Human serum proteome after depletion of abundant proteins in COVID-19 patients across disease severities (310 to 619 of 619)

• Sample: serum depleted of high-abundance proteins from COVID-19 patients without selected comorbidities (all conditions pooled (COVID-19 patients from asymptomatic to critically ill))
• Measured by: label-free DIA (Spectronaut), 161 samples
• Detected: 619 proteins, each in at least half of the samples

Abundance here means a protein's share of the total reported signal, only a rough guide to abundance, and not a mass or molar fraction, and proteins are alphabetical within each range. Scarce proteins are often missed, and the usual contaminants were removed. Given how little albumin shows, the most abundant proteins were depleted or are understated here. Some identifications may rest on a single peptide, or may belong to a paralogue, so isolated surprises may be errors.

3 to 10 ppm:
• ADAMTSL4 (ADAMTS-like protein 4)
• CCL18 (C-C motif chemokine 18)
• CDK3 (Cyclin-dependent kinase 3)
• CST6 (Cystatin-M)
• CTTN (Src substrate cortactin)
• CYB5R3 (NADH-cytochrome b5 reductase 3)
• DKFZp686E23209 (Ig-like domain-containing protein)
• DKFZp686K18196 (Uncharacterized protein DKFZp686K18196)
• ECM1 (Extracellular matrix protein 1)
• FTL (Ferritin light chain)
• H1FX
• HGFAC (Hepatocyte growth factor activator serine protease)
• HYAL1 (Hyaluronidase-1)
• IGHV1-24 (Immunoglobulin heavy variable 1-24)
• OAF (Out at first protein homolog)
• SCGB1A1 (Uteroglobin)
• SEC22B (Vesicle-trafficking protein SEC22b)
• SOD2 (Superoxide dismutase [Mn], mitochondrial)
• TGFB1 (Transforming growth factor beta-1 proprotein)
• TUBA8 (Tubulin alpha-8 chain)
• V4-4
• VL6

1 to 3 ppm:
• ACTG1 (Actin, cytoplasmic 2)
• AFG3L2 (Mitochondrial inner membrane m-AAA protease component AFG3L2)
• AOC3 (Amine oxidase [copper-containing] 3)
• ARHGAP45 (Rho GTPase-activating protein 45)
• ARHGDIB (Rho GDP-dissociation inhibitor 2)
• B3GNT8 (UDP-GlcNAc:betaGal beta-1,3-N-acetylglucosaminyltransferase 8)
• BIN2 (Bridging integrator 2)
• BLVRB (Flavin reductase (NADPH))
• C2 (Complement C2)
• C4BPB (C4b-binding protein beta chain)
• CA2 (Carbonic anhydrase 2)
• CALD1 (Caldesmon)
• CAP1 (Adenylyl cyclase-associated protein 1)
• CAPNS1 (Calpain small subunit 1)
• CC2D2B (Protein CC2D2B)
• CCDC73 (Coiled-coil domain-containing protein 73)
• CCL5 (C-C motif chemokine 5)
• CD59 (CD59 glycoprotein)
• CDH1 (Cadherin-1)
• CEP290 (Centrosomal protein of 290 kDa)
• CFL1 (Cofilin-1)
• CGGBP1 (CGG triplet repeat-binding protein 1)
• CNN2 (Calponin-2)
• DKFZp686I15196 (Uncharacterized protein DKFZp686I15196)
• DKFZp686O16217 (Uncharacterized protein DKFZp686O16217)
• DNAJB11 (DnaJ homolog subfamily B member 11)
• DPT (Dermatopontin)
• F5 (Coagulation factor V)
• F9 (Coagulation factor IX)
• FAM221B (Protein FAM221B)
• FXYD2 (Sodium/potassium-transporting ATPase subunit gamma)
• GALNT2 (Polypeptide N-acetylgalactosaminyltransferase 2)
• GANAB (Neutral alpha-glucosidase AB)
• GRN (Progranulin)
• GSTP1 (Glutathione S-transferase P)
• GUCA2A (Guanylin)
• H3C12
• HLA-A (HLA class I histocompatibility antigen, A alpha chain)
• IGFBP4 (Insulin-like growth factor-binding protein 4)
• IGFBP6 (Insulin-like growth factor-binding protein 6)
• IGHV1-58 (Immunoglobulin heavy variable 1-58)
• IGLV1-50 (Probable non-functional immunoglobulin lambda variable 1-50)
• IGLV2-33 (Probable non-functional immunoglobulin lambda variable 2-33)
• INHBC (Inhibin beta C chain)
• ITGA7 (Integrin alpha-7)
• ITM2B (Integral membrane protein 2B)
• KIF5C (Kinesin heavy chain isoform 5C)
• LAMB4 (Laminin subunit beta-4)
• LCN2 (Neutrophil gelatinase-associated lipocalin)
• LEP (Leptin)
• LGALS3 (Galectin-3)
• LGALSL (Galectin-related protein)
• LMAN2 (Vesicular integral-membrane protein VIP36)
• LOX (Protein-lysine 6-oxidase)
• LRRC74A (Leucine-rich repeat-containing protein 74A)
• LTBP2 (Latent-transforming growth factor beta-binding protein 2)
• MINPP1 (Multiple inositol polyphosphate phosphatase 1)
• MLN (Promotilin)
• MPO (Myeloperoxidase)
• NAGLU (Alpha-N-acetylglucosaminidase)
• NAP1L4 (Nucleosome assembly protein 1-like 4)
• NEDD8-MDP1
• OGN (Mimecan)
• OMD (Osteomodulin)
• OTC (Ornithine transcarbamylase, mitochondrial)
• PDCD6 (Programmed cell death protein 6)
• PDLIM1 (PDZ and LIM domain protein 1)
• PDLIM7 (PDZ and LIM domain protein 7)
• PNP (Purine nucleoside phosphorylase)
• PROS1 (Vitamin K-dependent protein S)
• PRTN3 (Myeloblastin)
• PSMC2 (26S proteasome regulatory subunit 7)
• RAB11B (Ras-related protein Rab-11B)
• RPL7A (Large ribosomal subunit protein eL8)
• S100A11 (Protein S100-A11)
• S100A12 (Protein S100-A12)
• SCGB3A1 (Secretoglobin family 3A member 1)
• SDF2L1 (Stromal cell-derived factor 2-like protein 1)
• SERPINA10 (Protein Z-dependent protease inhibitor)
• SERPINB1 (Leukocyte elastase inhibitor)
• SFTPB (Pulmonary surfactant-associated protein B)
• SLC9A3R1
• SNAPC2 (snRNA-activating protein complex subunit 2)
• SPP1 (Osteopontin)
• TFRC (Transferrin receptor protein 1)
• TGFBI (Transforming growth factor-beta-induced protein ig-h3)
• TNFRSF17 (Tumor necrosis factor receptor superfamily member 17)
• TPM3 (Tropomyosin alpha-3 chain)
• UBE2L6 (Ubiquitin/ISG15-conjugating enzyme E2 L6)
• UFM1 (Ubiquitin-fold modifier 1)
• VH
• VH6DJ

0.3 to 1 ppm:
• ABRACL (Costars family protein ABRACL)
• ACAA2 (3-ketoacyl-CoA thiolase, mitochondrial)
• ADA2 (Adenosine deaminase 2)
• ADIRF (Adipogenesis regulatory factor)
• ALAD (Delta-aminolevulinic acid dehydratase)
• AMY1C (Alpha-amylase 1C)
• ANGPTL8 (Angiopoietin-like protein 8)
• ARF3 (ADP-ribosylation factor 3)
• ARPC3 (Actin-related protein 2/3 complex subunit 3)
• ARPC4 (Actin-related protein 2/3 complex subunit 4)
• BASP1 (Brain acid soluble protein 1)
• BID (BH3-interacting domain death agonist)
• BLVRA (Biliverdin reductase A)
• BMP1 (Bone morphogenetic protein 1)
• BOLA2 (BolA-like protein 2)
• BPGM (Bisphosphoglycerate mutase)
• BRCA1 (Breast cancer type 1 susceptibility protein)
• BRL
• CA1 (Carbonic anhydrase 1)
• CA6 (Carbonic anhydrase 6)
• CCDC80 (Coiled-coil domain-containing protein 80)
• CCL15 (C-C motif chemokine 15)
• CD99 (CD99 antigen)
• CDC42 (Cell division control protein 42 homolog)
• CELSR2 (Cadherin EGF LAG seven-pass G-type receptor 2)
• CFH (Complement factor H)
• CFHR5 (Complement factor H-related protein 5)
• CHGA (Chromogranin-A)
• CHI3L1 (Chitinase-3-like protein 1)
• CLIC1 (Chloride intracellular channel protein 1)
• CNTN1 (Contactin-1)
• COL15A1 (Collagen alpha-1(XV) chain)
• COL1A1 (Collagen alpha-1(I) chain)
• COL1A2 (Collagen alpha-2(I) chain)
• COL4A2 (Collagen alpha-2(IV) chain)
• COL6A3 (Collagen alpha-3(VI) chain)
• CORO1C (Coronin-1C)
• CRKL (Crk-like protein)
• CSH1 (Chorionic somatomammotropin hormone 1)
• CSTB (Cystatin-B)
• CTSA (Lysosomal protective protein)
• CTSB (Cathepsin B)
• CTSD (Cathepsin D)
• CTSH (Pro-cathepsin H)
• CUTA (Protein CutA)
• CXCL12 (Stromal cell-derived factor 1)
• CXCL2 (C-X-C motif chemokine 2)
• CYCS (Cytochrome c)
• DEFB1 (Beta-defensin 1)
• DIAPH1 (Protein diaphanous homolog 1)
• DKFZp686L19235 (Uncharacterized protein DKFZp686L19235)
• DKFZp686M0562 (Uncharacterized protein DKFZp686M0562)
• DMKN (Dermokine)
• DMTN (Dematin)
• DNM1L (Dynamin-1-like protein)
• DPM3 (Dolichol-phosphate mannosyltransferase subunit 3)
• EEF1A1 (Elongation factor 1-alpha 1)
• EIF5A (Eukaryotic translation initiation factor 5A-1)
• ELANE (Neutrophil elastase)
• ERH (Enhancer of rudimentary homolog)
• FAH (Fumarylacetoacetase)
• FAM3C (Protein FAM3C)
• FCGBP (IgGFc-binding protein)
• FGFBP2 (Fibroblast growth factor-binding protein 2)
• FGL2 (Fibroleukin)
• FN1 (Fibronectin)
• G6PD (Glucose-6-phosphate 1-dehydrogenase)
• GAL (Galanin peptides)
• GAPDH (Glyceraldehyde-3-phosphate dehydrogenase)
• GCA (Grancalcin)
• GCC2 (GRIP and coiled-coil domain-containing protein 2)
• GIP (Gastric inhibitory polypeptide)
• GLO1 (Lactoylglutathione lyase)
• GNG12 (Guanine nucleotide-binding protein G(I)/G(S)/G(O) subunit gamma-12)
• GP1BA (Platelet glycoprotein Ib alpha chain)
• GPI (Glucose-6-phosphate isomerase)
• H1-2 (Histone H1.2)
• H1-3 (Histone H1.3)
• H1-5 (Histone H1.5)
• H2AC4 (Histone H2A type 1-B/E)
• H6PD (GDH/6PGL endoplasmic bifunctional protein)
• HBQ1 (Hemoglobin subunit theta-1)
• HEXB (Beta-hexosaminidase subunit beta)
• HIST1H2BD
• HLA-B (HLA class I histocompatibility antigen, B alpha chain)
• HNRNPK (Heterogeneous nuclear ribonucleoprotein K)
• HSPA6 (Heat shock 70 kDa protein 6)
• HSPB1 (Heat shock protein beta-1)
• HSPE1 (10 kDa heat shock protein, mitochondrial)
• IGFBP2 (Insulin-like growth factor-binding protein 2)
• IGHV1OR15-1
• IGHV3-73 (Immunoglobulin heavy variable 3-73)
• IGHV5-51 (Immunoglobulin heavy variable 5-51)
• IGLL1 (Immunoglobulin lambda-like polypeptide 1)
• IGLV5-48 (Probable non-functional immunoglobulin lambda variable 5-48)
• IGLV6-57 (Immunoglobulin lambda variable 6-57)
• ILK (Scaffold protein ILK)
• INHBE (Inhibin beta E chain)
• ITPR1 (Inositol 1,4,5-trisphosphate-gated calcium channel ITPR1)
• KNG1 (Kininogen-1)
• KRT8 (Keratin, type II cytoskeletal 8)
• LASP1 (LIM and SH3 domain protein 1)
• LEAP2 (Liver-expressed antimicrobial peptide 2)
• LGALS3BP (Galectin-3-binding protein)
• LOXL1 (Lysyl oxidase homolog 1)
• LTBP1 (Latent-transforming growth factor beta-binding protein 1)
• LTF (Lactotransferrin)
• MAN2A1 (Alpha-mannosidase 2)
• MAPRE1 (Microtubule-associated protein RP/EB family member 1)
• MARCKS (Myristoylated alanine-rich C-kinase substrate)
• MB (Myoglobin)
• MEP1A (Meprin A subunit alpha)
• MGAT1 (Alpha-1,3-mannosyl-glycoprotein 2-beta-N-acetylglucosaminyltransferase)
• MINDY1 (Ubiquitin carboxyl-terminal hydrolase MINDY-1)
• MMP2 (72 kDa type IV collagenase)
• MMRN1 (Multimerin-1)
• MSN (Moesin)
• MSTN (Growth/differentiation factor 8)
• MT2A (Metallothionein-2)
• MYL6 (Myosin light polypeptide 6)
• MYL9 (Myosin regulatory light polypeptide 9)
• NEXN (Nexilin)
• NME1 (Nucleoside diphosphate kinase A)
• NME1-NME2
• NME3 (Nucleoside diphosphate kinase 3)
• NOTCH2 (Neurogenic locus notch homolog protein 2)
• NRP1 (Neuropilin-1)
• NUTF2 (Nuclear transport factor 2)
• PCOLCE (Procollagen C-endopeptidase enhancer 1)
• PCSK1N (ProSAAS)
• PDIA6 (Protein disulfide-isomerase A6)
• PDLIM5 (PDZ and LIM domain protein 5)
• PEF1 (Peflin)
• PEPD (Xaa-Pro dipeptidase)
• PGD (6-phosphogluconate dehydrogenase, decarboxylating)
• PGLYRP1 (Peptidoglycan recognition protein 1)
• PPIB (Peptidyl-prolyl cis-trans isomerase B)
• PRG2 (Bone marrow proteoglycan)
• PSMB2 (Proteasome subunit beta type-2)
• PSME1 (Proteasome activator complex subunit 1)
• QPCT (Glutaminyl-peptide cyclotransferase)
• RAB27B (Ras-related protein Rab-27B)
• RAB6A (Ras-related protein Rab-6A)
• RAC2 (Ras-related C3 botulinum toxin substrate 2)
• RAD23B (UV excision repair protein RAD23 homolog B)
• RAN (GTP-binding nuclear protein Ran)
• REG1A (Lithostathine-1-alpha)
• RETN (Resistin)
• RHOA (Transforming protein RhoA)
• RNASE1 (Ribonuclease pancreatic)
• RNASE3 (Eosinophil cationic protein)
• RPS28 (Small ribosomal subunit protein eS28)
• RSU1 (Ras suppressor protein 1)
• SAR1A (Small COPII coat GTPase SAR1A)
• SDF4 (45 kDa calcium-binding protein)
• SERPINE1 (Plasminogen activator inhibitor 1)
• SLPI (Antileukoproteinase)
• SNAP23 (Synaptosomal-associated protein 23)
• SOD1 (Superoxide dismutase [Cu-Zn])
• SPARC (SPARC)
• SPINK1 (Serine protease inhibitor Kazal-type 1)
• SRGN (Serglycin)
• SRI (Sorcin)
• TMEM198 (Transmembrane protein 198)
• TPM1 (Tropomyosin alpha-1 chain)
• TPM2 (Tropomyosin beta chain)
• TUBA1C (Tubulin alpha-1C chain)
• TXN (Thioredoxin)
• UBE2L3 (Ubiquitin-conjugating enzyme E2 L3)
• UBE2N (Ubiquitin-conjugating enzyme E2 N)
• V4-3
• VASN (Vasorin)
• VHCH1
• YWHAE (14-3-3 protein epsilon)
• YWHAH (14-3-3 protein eta)
• YWHAQ (14-3-3 protein theta)
• ZNF197 (Zinc finger protein 197)

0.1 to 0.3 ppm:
• ANXA1 (Annexin A1)
• ANXA3 (Annexin A3)
• CAPN1 (Calpain-1 catalytic subunit)
• DBN1 (Drebrin)
• DKFZp779H1622 (Uncharacterized protein DKFZp779H1622)
• EMILIN2 (EMILIN-2)
• GLRX (Glutaredoxin-1)
• GOT1 (Aspartate aminotransferase, cytoplasmic)
• H2AZ1 (Histone H2A.Z)
• HLA-C (HLA class I histocompatibility antigen, C alpha chain)
• MIA3 (Transport and Golgi organization protein 1 homolog)
• PGRMC1 (Membrane-associated progesterone receptor component 1)
• PSMB1 (Proteasome subunit beta type-1)
• PSMB3 (Proteasome subunit beta type-3)
• PSMB5 (Proteasome subunit beta type-5)
• RPS5 (Small ribosomal subunit protein uS7)
• TNC (Tenascin)
• WFDC2 (WAP four-disulfide core domain protein 2)

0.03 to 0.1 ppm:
• CLSTN1 (Calsyntenin-1)